Homo sapiens PRB3, Basic salivary proline-rich protein 3

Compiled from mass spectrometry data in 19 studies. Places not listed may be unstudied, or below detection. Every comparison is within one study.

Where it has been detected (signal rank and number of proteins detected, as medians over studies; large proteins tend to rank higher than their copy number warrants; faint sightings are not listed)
• nasal secretions  no. 15 of 1400 (1 study)
• saliva  no. 78 of 790 (7 studies, 26 to 310)
• bronchoalveolar lavage fluid  no. 150 of 1400 (2 studies, 82 to 220)
• sputum  no. 290 of 1800 (3 studies, 32 to 740)
• feces (microbial community with Homo sapiens)  no. 150 of 400 (2 studies, 130 to 160)
• bronchoalveolar lavage fluid (Homo sapiens with Severe acute respiratory syndrome coronavirus 2)  no. 450 of 720 (1 study)
• dental plaque (microbial community with Homo sapiens)  no. 860 of 2500 (1 study)
• blood platelets  no. 1100 of 1900 (1 study)
• LS174T cells  no. 3500 of 6000 (1 study)
• transplanted colon organoids  no. 4400 of 6700 (1 study)

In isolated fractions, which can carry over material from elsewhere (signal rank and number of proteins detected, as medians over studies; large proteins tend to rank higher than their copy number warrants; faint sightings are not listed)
• spinal microtissues, culture medium  no. 81 of 830 (1 study)

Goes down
• human induced pluripotent stem cells differentiated into keratinocytes in culture | day 17 of differentiation vs day 0 | 1.9-fold (n=5)